Title: PE O-16:1_22:1

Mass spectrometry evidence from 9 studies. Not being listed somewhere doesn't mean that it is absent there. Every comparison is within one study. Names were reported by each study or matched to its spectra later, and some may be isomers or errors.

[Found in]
  K562 cells (Homo sapiens) | 1 study
  tongue (Homo sapiens) | 1 study
  blood plasma (Homo sapiens) | 1 study
  A549 cells (Homo sapiens) | 1 study
  A549 cells (Homo sapiens with Rickettsia parkeri) | 1 study
  HCT116 spheroids (Homo sapiens) | 1 study
  HT-29 spheroids (Homo sapiens) | 1 study
  MIA PaCa-2 cells (Homo sapiens) | 1 study
  PANC-1 cells (Homo sapiens) | 1 study
  liver (Mus musculus) | 1 study
  bone marrow-derived macrophages (Mus musculus) | 1 study